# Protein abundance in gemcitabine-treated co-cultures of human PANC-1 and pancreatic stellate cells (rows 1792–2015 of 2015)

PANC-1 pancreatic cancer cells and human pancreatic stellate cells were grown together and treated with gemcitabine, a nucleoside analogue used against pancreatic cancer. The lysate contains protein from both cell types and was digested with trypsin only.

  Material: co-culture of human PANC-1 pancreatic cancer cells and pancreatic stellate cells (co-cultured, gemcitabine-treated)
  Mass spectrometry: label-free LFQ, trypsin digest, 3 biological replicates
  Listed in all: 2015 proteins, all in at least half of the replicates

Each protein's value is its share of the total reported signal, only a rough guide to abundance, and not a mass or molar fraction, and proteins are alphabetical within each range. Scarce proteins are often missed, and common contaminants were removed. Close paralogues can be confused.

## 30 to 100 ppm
ABI2 (Abl interactor 2); ACOT9 (Acyl-coenzyme A thioesterase 9, mitochondrial); ALDH1L2 (Mitochondrial 10-formyltetrahydrofolate dehydrogenase); ANAPC7 (Anaphase-promoting complex subunit 7); ANKFY1 (Rabankyrin-5); ARFGAP1 (ADP-ribosylation factor GTPase-activating protein 1); ARFGAP2 (ADP-ribosylation factor GTPase-activating protein 2); ARFGAP3 (ADP-ribosylation factor GTPase-activating protein 3); ARHGAP35 (Rho GTPase-activating protein 35); ARHGEF1 (Rho guanine nucleotide exchange factor 1); ARL2 (ADP-ribosylation factor-like protein 2); ATG5 (Autophagy protein 5); ATP1A1 (Sodium/potassium-transporting ATPase subunit alpha-1); BABAM1 (BRISC and BRCA1-A complex member 1); BCAS2 (Pre-mRNA-splicing factor SPF27); BOLA3 (BolA-like protein 3); BPGM (Bisphosphoglycerate mutase); BST1 (ADP-ribosyl cyclase/cyclic ADP-ribose hydrolase 2); BUD23 (18S rRNA (guanine-N(7))-methyltransferase); C9orf78 (Splicing factor C9orf78); CARM1 (Histone-arginine methyltransferase CARM1); CAVIN3 (Caveolae-associated protein 3); CBX5 (Chromobox protein homolog 5).
CCDC158 (Coiled-coil domain-containing protein 158); CD151 (CD151 antigen); CD47 (Leukocyte surface antigen CD47); CDK11A/CDK11B (Cyclin-dependent kinase 11A); CELF1 (CUGBP Elav-like family member 1); CETN2 (Centrin-2); CIP2A (Protein CIP2A); CMTR1 (Cap-specific mRNA (nucleoside-2'-O-)-methyltransferase 1); CNP (2',3'-cyclic-nucleotide 3'-phosphodiesterase); COA6 (Cytochrome c oxidase assembly factor 6 homolog); COL18A1 (Collagen alpha-1(XVIII) chain); CRKL (Crk-like protein); CRYZL1 (Quinone oxidoreductase-like protein 1); CSTF3 (Cleavage stimulation factor subunit 3); CTBP1 (C-terminal-binding protein 1); CTDP1 (RNA polymerase II subunit A C-terminal domain phosphatase); CTNNBL1 (Beta-catenin-like protein 1); CUL4A (Cullin-4A); DCK (Deoxycytidine kinase); DHX29 (ATP-dependent RNA helicase DHX29); DIS3 (Exosome complex exonuclease RRP44); DPF2 (Zinc finger protein ubi-d4); DTD1 (D-aminoacyl-tRNA deacylase 1).
EIF2B1 (Translation initiation factor eIF2B subunit alpha); EMD (Emerin); ENG (Endoglin); EXOC4 (Exocyst complex component 4); FGF2 (Fibroblast growth factor 2); FIP1L1 (Pre-mRNA 3'-end-processing factor FIP1); FKBP15 (FK506-binding protein 15); FNBP1 (Formin-binding protein 1); GAA (Lysosomal alpha-glucosidase); GALNT2 (Polypeptide N-acetylgalactosaminyltransferase 2); GLUL (Glutamine synthetase); GNB2 (Guanine nucleotide-binding protein G(I)/G(S)/G(T) subunit beta-2); GPKOW (G-patch domain and KOW motifs-containing protein); GPX1 (Glutathione peroxidase 1); HDDC2 (5'-deoxynucleotidase HDDC2); HERC4 (Probable E3 ubiquitin-protein ligase HERC4); HSPBP1 (Hsp70-binding protein 1); IKBKG (NF-kappa-B essential modulator); ILKAP (Integrin-linked kinase-associated serine/threonine phosphatase 2C); IPO4 (Importin-4); IWS1 (Protein IWS1 homolog); KYAT3 (Kynurenine--oxoglutarate transaminase 3); LAMC1 (Laminin subunit gamma-1).
LIG1 (DNA ligase 1); LIG3 (DNA ligase 3); MDC1 (Mediator of DNA damage checkpoint protein 1); MINPP1 (Multiple inositol polyphosphate phosphatase 1); MKI67 (Proliferation marker protein Ki-67); MMUT (Methylmalonyl-CoA mutase, mitochondrial); MORF4L2 (Mortality factor 4-like protein 2); MPP1 (55 kDa erythrocyte membrane protein); MRPL1 (Large ribosomal subunit protein uL1m); MRPL11 (Large ribosomal subunit protein uL11m); MRPL13 (Large ribosomal subunit protein uL13m); MRPL17 (Large ribosomal subunit protein bL17m); MRPL19 (Large ribosomal subunit protein bL19m); MRPL23 (Large ribosomal subunit protein uL23m); MRPL39 (Large ribosomal subunit protein mL39); MRPL41 (Large ribosomal subunit protein mL41); MRPL53 (Large ribosomal subunit protein mL53); MRPS12 (Small ribosomal subunit protein uS12m); MRPS18B (Small ribosomal subunit protein mS40); MRPS26 (Small ribosomal subunit protein mS26); MRPS27 (Small ribosomal subunit protein mS27); MRPS34 (Small ribosomal subunit protein mS34); MRPS35 (Small ribosomal subunit protein mS35).
MRPS7 (Small ribosomal subunit protein uS7m); MTA2 (Metastasis-associated protein MTA2); MVB12A (Multivesicular body subunit 12A); MYEF2 (Myelin expression factor 2); MYLK (Myosin light chain kinase, smooth muscle); NAA25 (N-alpha-acetyltransferase 25, NatB auxiliary subunit); NCK1 (SH2/SH3 adapter protein NCK1); NELFB (Negative elongation factor B); NF2 (Merlin); NIF3L1 (NIF3-like protein 1); NIT1 (Deaminated glutathione amidase); NR2C2AP (Nuclear receptor 2C2-associated protein); NTMT1 (N-terminal Xaa-Pro-Lys N-methyltransferase 1); NUBP2 (Cytosolic Fe-S cluster assembly factor NUBP2); NUDT9 (ADP-ribose pyrophosphatase, mitochondrial); NUFIP2 (FMR1-interacting protein NUFIP2); OGFR (Opioid growth factor receptor); OSBPL9 (Oxysterol-binding protein-related protein 9); PAIP2 (Polyadenylate-binding protein-interacting protein 2); PCK2 (Phosphoenolpyruvate carboxykinase [GTP], mitochondrial); PDS5A (Sister chromatid cohesion protein PDS5 homolog A); PDS5B (Sister chromatid cohesion protein PDS5 homolog B); PDXDC1 (Pyridoxal-dependent decarboxylase domain-containing protein 1).
PLPBP (Pyridoxal phosphate homeostasis protein); PMVK (Phosphomevalonate kinase); PPIL4 (Peptidyl-prolyl cis-trans isomerase-like 4); PPL (Periplakin); PPP3R1 (Calcineurin subunit B type 1); PPWD1 (Peptidylprolyl isomerase domain and WD repeat-containing protein 1); PRMT3 (Protein arginine N-methyltransferase 3); PRPF3 (U4/U6 small nuclear ribonucleoprotein Prp3); PRPF31 (U4/U6 small nuclear ribonucleoprotein Prp31); PSMB8 (Proteasome subunit beta type-8); PTPN12 (Tyrosine-protein phosphatase non-receptor type 12); PURA (Transcriptional activator protein Pur-alpha); QTRT1 (Queuine tRNA-ribosyltransferase catalytic subunit 1); RAB18 (Ras-related protein Rab-18); RAB31/RAB22A (Ras-related protein Rab-31); RAB3GAP1 (Rab3 GTPase-activating protein catalytic subunit); RAVER1 (Ribonucleoprotein PTB-binding 1); RBM10 (RNA-binding protein 10); RBM24/RBM38 (RNA-binding protein 24); RBM26 (RNA-binding protein 26); RBM27 (RNA-binding protein 27); RCOR1 (REST corepressor 1); RFC4 (Replication factor C subunit 4).
RNF20 (E3 ubiquitin-protein ligase BRE1A); RNF40 (E3 ubiquitin-protein ligase BRE1B); ROCK1 (Rho-associated protein kinase 1); RPA3 (Replication protein A 14 kDa subunit); RPL3L (Ribosomal protein uL3-like); RPN1 (Dolichyl-diphosphooligosaccharide--protein glycosyltransferase subunit 1); RRP12 (RRP12-like protein); RTCA (RNA 3'-terminal phosphate cyclase); RTF2 (Replication termination factor 2); RUFY1 (RUN and FYVE domain-containing protein 1); SCPEP1 (Retinoid-inducible serine carboxypeptidase); SDHAF2 (Succinate dehydrogenase assembly factor 2, mitochondrial); SEC14L2 (SEC14-like protein 2); SEC22B (Vesicle-trafficking protein SEC22b); SEC24D (Protein transport protein Sec24D); SF3B6 (Splicing factor 3B subunit 6); SH3GLB2 (Endophilin-B2); SH3PXD2B (SH3 and PX domain-containing protein 2B); SIN3A (Paired amphipathic helix protein Sin3a); SKIC2 (Superkiller complex protein 2); SNUPN (Snurportin-1); SNW1 (SNW domain-containing protein 1); SRRM2 (Serine/arginine repetitive matrix protein 2).
STAMBP (STAM-binding protein); STK24 (Serine/threonine-protein kinase 24); STK38 (Serine/threonine-protein kinase 38); SYMPK (Symplekin); TACC3 (Transforming acidic coiled-coil-containing protein 3); TACO1 (Translational activator of cytochrome c oxidase 1); THOC2 (THO complex subunit 2); THOC3 (THO complex subunit 3); THYN1 (Thymocyte nuclear protein 1); TIMM10 (Mitochondrial import inner membrane translocase subunit Tim10); TIMM8B (Mitochondrial import inner membrane translocase subunit Tim8 B); TJP2 (Tight junction protein 2); TMA16 (Translation machinery-associated protein 16); TMED10 (Transmembrane emp24 domain-containing protein 10); TNS1 (Tensin-1); TRUB1 (Pseudouridylate synthase TRUB1); TSG101 (Tumor susceptibility gene 101 protein); TXNL4A (Thioredoxin-like protein 4A); UCK2 (Uridine-cytidine kinase 2); USP47 (Ubiquitin carboxyl-terminal hydrolase 47); USP8 (Ubiquitin carboxyl-terminal hydrolase 8); VAMP3 (Vesicle-associated membrane protein 3); VWA1 (von Willebrand factor A domain-containing protein 1).
WASHC2A/WASHC2C (WASH complex subunit 2A); WASHC3 (WASH complex subunit 3); WASHC4 (WASH complex subunit 4); WDR26 (WD repeat-containing protein 26); WDR77 (Methylosome protein WDR77); WIPF2 (WAS/WASL-interacting protein family member 2); WNK1 (Serine/threonine-protein kinase WNK1); YBX3 (Y-box-binding protein 3).

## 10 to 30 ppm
AAMP (Angio-associated migratory cell protein); CCDC43 (Coiled-coil domain-containing protein 43); CCN2 (CCN family member 2); COASY (Bifunctional coenzyme A synthase); COMMD3 (COMM domain-containing protein 3); COMMD6 (COMM domain-containing protein 6); DERPC (Decreased expression in renal and prostate cancer protein); DLGAP5 (Disks large-associated protein 5); DST (Dystonin); EHBP1L1 (EH domain-binding protein 1-like protein 1); EXOC2 (Exocyst complex component 2); FSTL1 (Follistatin-related protein 1); HOMER3 (Homer protein homolog 3); KNSTRN (Small kinetochore-associated protein); LRRC20 (Leucine-rich repeat-containing protein 20); LRRC40 (Leucine-rich repeat-containing protein 40); MAD1L1 (Mitotic spindle assembly checkpoint protein MAD1); MMS19 (MMS19 nucleotide excision repair protein homolog); NBN (Nibrin); NDC80 (Kinetochore protein NDC80 homolog).
PPP1R10 (Serine/threonine-protein phosphatase 1 regulatory subunit 10); PPP1R9B (Neurabin-2); PRCC (Proline-rich protein PRCC); PSMB9 (Proteasome subunit beta type-9); RNGTT (mRNA-capping enzyme); RSL1D1 (Ribosomal L1 domain-containing protein 1); SAMHD1 (Deoxynucleoside triphosphate triphosphohydrolase SAMHD1); SMCHD1 (Structural maintenance of chromosomes flexible hinge domain-containing protein 1); SVIL (Supervillin); TBC1D13 (TBC1 domain family member 13); THUMPD3 (tRNA (guanine(6)-N(2))-methyltransferase THUMP3); TRIOBP (TRIO and F-actin-binding protein).